Title: cysI – Sulfite reductase [NADPH] hemoprotein beta-component in Zymomonas mobilis [Q5NRM2]

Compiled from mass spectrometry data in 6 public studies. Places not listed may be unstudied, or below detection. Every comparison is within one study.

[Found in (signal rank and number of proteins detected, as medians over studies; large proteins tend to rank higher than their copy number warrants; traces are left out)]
  cultured cells — rank 150 of 1500 (6 studies, 110 to 220)

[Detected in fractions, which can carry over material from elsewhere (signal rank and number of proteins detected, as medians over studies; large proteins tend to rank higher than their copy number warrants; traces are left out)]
  cultured cells, culture medium — rank 250 of 1200 (1 study)

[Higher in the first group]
  cell pellets of Zymomonas mobilis ZM4 expressing Caulobacter crescentus glycosyl hydrolase GH3; cellobiose-adapted growth vs glucose growth: 1.6-fold (n=3)
  Zymomonas mobilis ZM4 cells grown in rich medium with glucose; aerobic vs anaerobic growth, rich medium, growth phase: 2.1-fold (n=3)
  Zymomonas mobilis ZM4 cells grown in rich medium with glucose; aerobic vs anaerobic growth, rich medium, stationary phase: 1.6-fold (n=3)